**Os05g0460000 (Os05g0460000 protein) in Oryza sativa**

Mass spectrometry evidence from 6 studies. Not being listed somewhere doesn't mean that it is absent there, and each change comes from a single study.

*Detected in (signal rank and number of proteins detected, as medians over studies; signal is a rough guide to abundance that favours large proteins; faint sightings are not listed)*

* seed	#310 of 6000 (1 study)
* leaf	#710 of 7000 (4 studies, 73 to 3300)
* shoot (Oryza sativa with Rhizoctonia solani)	#2100 of 4300 (1 study)
* seedling	#2200 of 4200 (1 study)
* shoot	#2300 of 4300 (1 study)

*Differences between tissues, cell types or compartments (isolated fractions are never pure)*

* seed vs leaf [Oryza sativa]: 3.6× higher (n=3)